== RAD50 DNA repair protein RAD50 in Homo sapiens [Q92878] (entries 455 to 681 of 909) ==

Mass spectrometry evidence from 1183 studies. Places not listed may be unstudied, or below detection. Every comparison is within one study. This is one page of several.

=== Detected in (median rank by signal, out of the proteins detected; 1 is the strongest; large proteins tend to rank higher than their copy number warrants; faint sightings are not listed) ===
  glioblastoma cells; rank 1800 of 6800 (4 studies, 230 to 2400)
  CCRF-CEM cells; rank 1300 of 3600 (1 study)
  hematopoietic stem cells; rank 1300 of 3500 (1 study)
  NT2-D1 cells; rank 1500 of 4800 (1 study)
  diffuse intrinsic pontine glioma cells; rank 1100 of 2600 (1 study)
  prostate cancer cells; rank 2000 of 8400 (2 studies, 740 to 3200)
  Jurkat cells; rank 1700 of 6300 (16 studies, middle half 1200 to 1900)
  RPE1 cells; rank 1300 of 3800 (4 studies, 1100 to 1800)
  UMRC-2 cells; rank 1100 of 2400 (1 study)
  pelvis bone marrow; rank 1600 of 5500 (1 study)
  urothelial tumor cells; rank 1300 of 3700 (1 study)
  liver metastasis; rank 1800 of 7000 (1 study)
  HSMM-C3 cells; rank 1400 of 4100 (1 study)
  MOLT-16 cells; rank 1300 of 3400 (1 study)
  cortical organoids; rank 1600 of 4900 (3 studies, 1000 to 2900)
  thyroid gland; rank 1400 of 4100 (2 studies, 1000 to 1800)
  cerebral organoids; rank 1700 of 5700 (8 studies, middle half 1300 to 2400)
  prostate cancer organoids; rank 1900 of 7100 (1 study)
  craniopharyngioma; rank 1300 of 3600 (1 study)
  SNU-387 cells; rank 1800 of 6300 (2 studies, 1700 to 1800)
  aortic smooth muscle cells; rank 1600 of 5300 (1 study)
  iPSC-derived astrocytes; rank 1900 of 6800 (4 studies, 890 to 2200)
  KARPAS-45 cells; rank 1300 of 3400 (1 study)
  neuroepithelial stem cells; rank 1300 of 3200 (1 study)
  meibomian gland carcinoma cells; rank 1400 of 3800 (1 study)
  double-positive cells; rank 1700 of 5800 (1 study)
  H292 cells; rank 930 of 1700 (1 study)
  brown adipocytes; rank 1300 of 3100 (1 study)
  adipose-derived stem cells; rank 1300 of 3100 (1 study)
  HUVEC; rank 1800 of 6500 (5 studies, 1200 to 3100)
  skull; rank 1500 of 4200 (2 studies, 1300 to 1700)
  kidney; rank 1500 of 4200 (4 studies, 1200 to 1700)
  HSB-2 cells; rank 1300 of 3300 (1 study)
  Tig120 fibroblasts; rank 1400 of 3500 (1 study)
  THP-1 macrophages; rank 1600 of 4900 (7 studies, 160 to 2700)
  HEK293A cells; rank 1500 of 4400 (1 study)
  skin fibroblasts; rank 1500 of 4300 (8 studies, middle half 1300 to 2400)
  KG-1a cells; rank 1800 of 6000 (1 study)
  esophagus; rank 1400 of 3400 (5 studies, 630 to 2100)
  HepG2 cells; rank 1800 of 5800 (21 studies, middle half 1300 to 2100)
  ChiPS4 cells; rank 1400 of 3900 (1 study)
  brain microvascular endothelial cells; rank 1600 of 4900 (5 studies, 1300 to 2100)
  epidermal keratinocytes; rank 1400 of 3400 (2 studies, 1300 to 1400)
  DLD-1 cells; rank 1400 of 3800 (9 studies, middle half 1200 to 1600)
  lung microvascular endothelial cells; rank 1600 of 4600 (1 study)
  intermediate monocytes; rank 1500 of 4100 (1 study)
  neurons; rank 1800 of 5800 (1 study)
  LOUCY cells; rank 1400 of 3600 (1 study)
  colon submucosa/wall; rank 1300 of 3000 (1 study)
  HPDE cells; rank 1200 of 2500 (1 study)
  EBC-1 cells; rank 1700 of 5000 (2 studies, 1300 to 2100)
  BT12 cells; rank 1200 of 2400 (1 study)
  teratoma; rank 1400 of 3400 (1 study)
  induced hepatocytes; rank 1800 of 5900 (1 study)
  NUGC cells; rank 1100 of 2200 (1 study)
  H1792 cells; rank 1300 of 2900 (1 study)
  stem cell-derived islets; rank 1600 of 4700 (1 study)
  oral squamous cell carcinoma; rank 1600 of 4600 (1 study)
  KURAMOCHI cells; rank 1700 of 5100 (1 study)
  LPS141 cells; rank 2200 of 8200 (1 study)
  heart; rank 1300 of 2800 (1 study)
  ACHN cells; rank 1400 of 3400 (1 study)
  ileum; rank 1400 of 3500 (1 study)
  kidney organoids; rank 1500 of 3800 (2 studies)
  CD8+ T cells; rank 1300 of 2800 (2 studies, 1000 to 1500)
  JSQ-3 cells; rank 1400 of 3300 (1 study)
  choroid plexus organoids; rank 1900 of 6300 (1 study)
  meningioma; rank 1100 of 2100 (1 study)
  synovial fibroblasts; rank 1900 of 6000 (1 study)
  skull bone marrow; rank 1600 of 4300 (1 study)
  dermal lymphatic endothelial cells; rank 1700 of 4600 (1 study)
  SeAx cells; rank 1400 of 3500 (1 study)
  transplanted colon organoids; rank 1700 of 4700 (1 study)
  HFF-1 cells; rank 1700 of 4700 (4 studies, 1400 to 2500)
  A549-ACE2 cells (Homo sapiens with Severe acute respiratory syndrome-related coronavirus); rank 1900 of 5700 (1 study)
  kidney tubules; rank 1700 of 5000 (1 study)
  Purkinje cells; rank 1400 of 3400 (1 study)
  RCC4 cells; rank 2000 of 6300 (1 study)
  SW620 cells; rank 2000 of 6800 (3 studies, 810 to 2900)
  SU-DIPGXIII cells; rank 1300 of 2600 (1 study)
  lung; rank 1600 of 4000 (8 studies, middle half 1300 to 2000)
  LUHMES cells; rank 1700 of 4700 (2 studies, 1300 to 2100)
  SQ20B cells; rank 1400 of 3200 (1 study)
  BE(2)-C cells; rank 1800 of 5400 (2 studies, 1800 to 1900)
  PC-3 cells; rank 2100 of 6900 (7 studies, 1200 to 4300)
  right atrium; rank 1800 of 5200 (2 studies, 1300 to 2400)
  HCC1937 cells; rank 1600 of 4100 (1 study)
  CHLA-266 cells; rank 1300 of 2700 (1 study)
  RERF-LC-KJ cells; rank 1400 of 3300 (1 study)
  neural stem cells; rank 2300 of 8400 (2 studies, 1700 to 2900)
  NLF cells; rank 1500 of 3600 (1 study)
  ALL-SIL cells; rank 1500 of 3300 (1 study)
  coronary artery smooth muscle cells; rank 1500 of 3600 (2 studies, 1400 to 1700)
  air-liquid interface bronchial epithelial cultures (Homo sapiens with Rhinovirus C); rank 1100 of 1900 (1 study)
  iPSC-derived neurons; rank 2100 of 6800 (6 studies, 1100 to 3100)
  GSC456 glioblastoma stem cells; rank 2200 of 7000 (1 study)
  NIH:OVCAR-3 cells; rank 1800 of 4900 (1 study)
  SCaBER cells; rank 1900 of 5400 (1 study)
  hTERT-BJ-5ta fibroblasts; rank 1200 of 2300 (1 study)
  aortic endothelial cells; rank 2000 of 6100 (2 studies, 1300 to 2800)
  endothelial colony forming cells; rank 2400 of 8300 (1 study)
  Patu-T cells; rank 1400 of 2800 (1 study)
  MKN cells; rank 1200 of 2200 (1 study)
  LGG275 astrocytoma cells; rank 1900 of 5300 (1 study)
  ReN-derived astrocytes; rank 1300 of 2300 (1 study)
  iPSC-derived macrophages; rank 2200 of 7200 (2 studies, 1400 to 3000)
  H441 cells; rank 2300 of 7600 (3 studies, 1600 to 3600)
  lung tumor; rank 1700 of 4100 (4 studies, 1300 to 3500)
  hepatocytes; rank 1900 of 5200 (2 studies, 1700 to 2100)
  dental pulp stem cells; rank 1700 of 4400 (1 study)
  H226 cells; rank 1500 of 3100 (1 study)
  skeletal muscle myotubes; rank 1500 of 3300 (1 study)
  lung adenocarcinoma cells; rank 2200 of 7100 (2 studies, 2000 to 2500)
  hepatocyte spheroids; rank 1500 of 3200 (1 study)
  bone marrow mesenchymal stromal cells; rank 1900 of 4800 (2 studies, 1600 to 2100)
  ECRF24 cells; rank 1500 of 3300 (1 study)
  mammary xenograft tumor (Homo sapiens with Mus musculus); rank 2400 of 8100 (1 study)
  AGS cells; rank 2000 of 5300 (3 studies, 1900 to 2100)
  urinary bladder; rank 1500 of 3100 (2 studies, 720 to 2300)
  iPSC-derived midbrain progenitor cells; rank 2200 of 6700 (1 study)
  ABC-1 cells; rank 1600 of 3300 (1 study)
  SCC61 cells; rank 1600 of 3300 (1 study)
  KGN cells; rank 1700 of 4100 (3 studies, 940 to 2800)
  anterior lens capsule; rank 2000 of 5500 (1 study)
  JHOC-5 cells; rank 2300 of 6900 (2 studies, 1700 to 2800)
  dermal fibroblasts; rank 2000 of 5300 (10 studies, middle half 1300 to 2200)
  neutrophils; rank 1500 of 3100 (4 studies, 1000 to 2000)
  colorectal adenoma; rank 2000 of 5200 (2 studies)
  HMC3 cells; rank 2500 of 8100 (2 studies, 2300 to 2600)
  blood neutrophils; rank 1600 of 3500 (8 studies, middle half 1300 to 1800)
  bronchial epithelial cells; rank 1900 of 4600 (2 studies, 1100 to 2600)
  adrenal gland; rank 2200 of 6300 (3 studies, 1700 to 2900)
  SK-N-BE(2)-C cells; rank 1900 of 4700 (1 study)
  SW48 cells; rank 1600 of 3400 (1 study)
  bone marrow reticulocytes; rank 1200 of 1700 (1 study)
  tonsil; rank 2000 of 5000 (1 study)
  limbal epithelial stem cells; rank 1800 of 4100 (1 study)
  PEER cells; rank 1700 of 3400 (1 study)
  22Rv1 cells; rank 2100 of 5200 (5 studies, 240 to 4700)
  HepaRG cells; rank 1300 of 2200 (1 study)
  granulosa cells; rank 1800 of 4000 (4 studies, 1600 to 2000)
  CD4+ CAR-T cells; rank 2000 of 5100 (1 study)
  H1688 cells; rank 1300 of 2200 (1 study)
  skin; rank 1700 of 3600 (8 studies, middle half 1500 to 2000)
  monocyte-derived macrophages; rank 2200 of 5700 (6 studies, 1500 to 2600)
  ES-2 cells; rank 2000 of 4800 (1 study)
  VM-Cub-1 cells; rank 1400 of 2400 (1 study)
  RD cells; rank 2600 of 7700 (2 studies, 2500 to 2600)
  umbilical vein endothelial cells; rank 2200 of 5600 (4 studies, 1200 to 2700)
  pancreatic islets; rank 2000 of 4700 (3 studies, 410 to 2100)
  CFPAC-1 cells; rank 1300 of 2100 (1 study)
  cardiac organoids; rank 2100 of 5200 (2 studies, 1900 to 2300)
  HFF-1 cells (Homo sapiens with Monkeypox virus); rank 1600 of 3000 (1 study)
  cortical plate; rank 1500 of 2600 (1 study)
  macrophages; rank 1800 of 3600 (2 studies, 1300 to 2300)
  AC16 cells; rank 2400 of 6500 (2 studies, 2000 to 2800)
  cardiac endothelial cells; rank 2800 of 8400 (1 study)
  colon mucosa; rank 1800 of 3700 (4 studies, 1400 to 1900)
  small airway; rank 1500 of 2600 (1 study)
  HGEK-16 gingival keratinocytes; rank 1700 of 3100 (1 study)
  OMM2.5 cells; rank 1700 of 3400 (1 study)
  DU145 cells; rank 2400 of 6200 (2 studies, 2200 to 2500)
  HSC-6 cells; rank 1700 of 3200 (1 study)
  gingival fibroblasts (Homo sapiens with Human alphaherpesvirus 1); rank 2200 of 5200 (1 study)
  circulating osteoprogenitor cells; rank 1600 of 2900 (1 study)
  subcutaneous adipose tissue; rank 2100 of 4800 (2 studies, 1700 to 2500)
  lung endothelial cells; rank 2800 of 8500 (1 study)
  organotypic epidermis; rank 2500 of 6700 (1 study)
  cytotrophoblast progenitor cells; rank 1700 of 2900 (1 study)
  coronary artery endothelial cells; rank 2100 of 4700 (3 studies, 1600 to 2200)
  KM12C cells; rank 2500 of 6800 (1 study)
  NCI-H1650 cells; rank 1800 of 3300 (1 study)
  kidney endothelial cells; rank 2800 of 8500 (1 study)
  intracellular in epithelial cells (Pseudomonas aeruginosa with Homo sapiens); rank 2000 of 4200 (1 study)
  SK-MEL-2 cells; rank 2800 of 8000 (1 study)
  iPSC-derived cardiomyocyte differentiation culture; rank 2000 of 4400 (1 study)
  BJ fibroblasts; rank 1600 of 2500 (1 study)
  monocyte-derived dendritic cells; rank 1400 of 2100 (1 study)
  colon; rank 2100 of 4400 (4 studies, 1600 to 2800)
  MCF7-TR cells; rank 1800 of 3100 (1 study)
  mature monocyte-derived dendritic cells; rank 1900 of 3800 (1 study)
  OV231 cells; rank 2700 of 7200 (1 study)
  SK-HEP-1 cells; rank 1900 of 3600 (1 study)
  EGI-1 cells; rank 2400 of 5800 (1 study)
  brain endothelial cells; rank 3000 of 8500 (1 study)
  liver endothelial cells; rank 2900 of 8400 (1 study)
  HK-2 cells; rank 2200 of 4600 (2 studies, 1700 to 2700)
  dermis; rank 1600 of 2500 (2 studies, 1400 to 1800)
  HGEK-16 gingival keratinocytes (Homo sapiens with Aggregatibacter actinomycetemcomitans); rank 1800 of 3300 (1 study)
  brainstem organoids; rank 1800 of 3000 (1 study)
  HGEK-16 gingival keratinocytes (Homo sapiens with Aggregatibacter aphrophilus with Aggregatibacter actinomycetemcomitans); rank 1900 of 3300 (1 study)
  trophectoderm stem cells; rank 1800 of 3000 (1 study)
  Caki-1 cells; rank 1900 of 3400 (1 study)
  HGEK-16 gingival keratinocytes (Homo sapiens with Aggregatibacter aphrophilus); rank 1900 of 3300 (1 study)
  glioblastoma stem cells; rank 1800 of 2900 (2 studies, 1500 to 2000)
  iPSC-derived endothelial cells; rank 2700 of 6700 (1 study)
  IMR-32 cells; rank 1800 of 3200 (1 study)
  MEG-01 cells; rank 2800 of 7300 (2 studies, 2400 to 3200)
  C3A cells; rank 1900 of 3400 (1 study)
  brain; rank 2500 of 5700 (2 studies, 2300 to 2600)
  SUP-T1 cells; rank 1800 of 3100 (1 study)
  left atrium; rank 2400 of 5300 (1 study)
  pancreatic β-like cell spheroids; rank 1600 of 2400 (1 study)
  meninges; rank 1700 of 2800 (2 studies, 1500 to 2000)
  liver; rank 2300 of 4900 (13 studies, middle half 1600 to 2500)
  pluripotent stem cells; rank 2500 of 5600 (1 study)
  iris; rank 1800 of 2800 (1 study)
  paraganglioma; rank 2000 of 3500 (1 study)
  NCH82 cells; rank 1700 of 2600 (1 study)
  MUTZ-3 cells; rank 2200 of 4200 (1 study)
  white matter; rank 2800 of 6900 (1 study)
  cardiac microtissue; rank 2000 of 3300 (1 study)
  epidermis of skin equivalent; rank 2100 of 3700 (1 study)
  primary hepatocytes; rank 2500 of 5400 (2 studies, 2100 to 3000)
  monocyte-derived mature dendritic cells; rank 2200 of 3900 (1 study)
  microglia; rank 3000 of 7200 (1 study)
  blood outgrowth endothelial cells; rank 3200 of 8300 (1 study)
  colon goblet cells; rank 2900 of 6800 (1 study)
  epithelial cells; rank 1900 of 2900 (1 study)
  HCT116 cells; rank 2900 of 6300 (21 studies, middle half 1800 to 3100)
  Huh7 xenograft tumor (Homo sapiens with Mus musculus); rank 2400 of 4400 (1 study)
  dentate gyrus; rank 2500 of 4900 (1 study)
  glioblastoma tumor; rank 2000 of 3100 (1 study)
  monocyte-derived mature dendritic cells (Homo sapiens with Human alphaherpesvirus 1); rank 2300 of 3900 (1 study)
  KM12SM cells; rank 3000 of 6700 (1 study)
  prostate tumor orthograft (Homo sapiens with Mus musculus); rank 2000 of 3000 (1 study)
  cartilage chondrocytes; rank 2000 of 3100 (1 study)